## K02C4.3 – Probable ubiquitin carboxyl-terminal hydrolase K02C4.3 in Caenorhabditis elegans

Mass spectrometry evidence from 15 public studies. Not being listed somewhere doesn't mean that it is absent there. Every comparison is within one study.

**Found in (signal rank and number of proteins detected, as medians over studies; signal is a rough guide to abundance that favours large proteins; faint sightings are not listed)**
• embryo | #1000 of 1900 (1 study)
• young adult | #2500 of 5200 (2 studies, 1900 to 3200)
• whole animal | #2600 of 5000 (3 studies, 2100 to 3000)
• whole organism | #3000 of 4800 (4 studies, 2400 to 3400)
• whole body | #3200 of 5200 (3 studies, 2700 to 3600)
• L4 larva | #3900 of 6000 (1 study)

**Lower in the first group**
• added Sip1 vs no added chaperone — soluble fraction of lysate from non-synchronized hsp-17 deletion Caenorhabditis elegans heated at 37 °C — 2.2x (n=4)

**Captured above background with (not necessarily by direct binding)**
• Sip1 pull-down vs pre-immune serum control, at 37 °C — antiserum co-immunoprecipitations from lysate of mixed-stage Caenorhabditis elegans worms — quantified only in Sip1 37 °C (n=3)
• Hsp16.2 pull-down vs pre-immune serum control, at 37 °C — antiserum co-immunoprecipitations from lysate of mixed-stage Caenorhabditis elegans worms — quantified only in Hsp16.2 37 °C (n=3)
• SUTU-7::TurboID pull-down vs rab-3 promoter TurboID control pull-down — streptavidin pull-downs from whole-worm lysates of Caenorhabditis elegans — 4.8x (n=3)